## Islet amyloid polypeptide (Iapp), Rattus norvegicus [P12969]

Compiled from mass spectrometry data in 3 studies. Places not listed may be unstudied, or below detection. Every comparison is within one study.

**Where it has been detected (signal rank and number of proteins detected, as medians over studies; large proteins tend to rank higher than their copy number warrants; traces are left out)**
INS-1E cells  #450 of 10000 (1 study)
INS-1 832/13 cells  #530 of 3200 (1 study)

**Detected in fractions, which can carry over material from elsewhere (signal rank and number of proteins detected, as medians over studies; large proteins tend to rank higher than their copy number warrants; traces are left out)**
INS-1E cells, membranes  #480 of 9300 (1 study)
INS-1E cells, nucleus  #1100 of 9300 (1 study)

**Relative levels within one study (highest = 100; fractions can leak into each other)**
fractions of INS-1E cells: whole 100, membranes 99, nucleus 50, cytoplasm 9

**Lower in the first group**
thapsigargin 200 nM (4 h) vs untreated — rat INS-1E insulinoma cells — 3.6x (n=2)
thapsigargin 200 nM (16 h) vs untreated — rat INS-1E insulinoma cells — 5.6x (n=2)
thapsigargin 200 nM (24 h) vs untreated — rat INS-1E insulinoma cells — 7.5x (n=2)

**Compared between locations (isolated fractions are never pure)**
cytoplasm vs total lysate — Rattus norvegicus INS-1E cells — 15x lower (n=3)
nucleus vs total lysate — Rattus norvegicus INS-1E cells — 2x lower (n=3)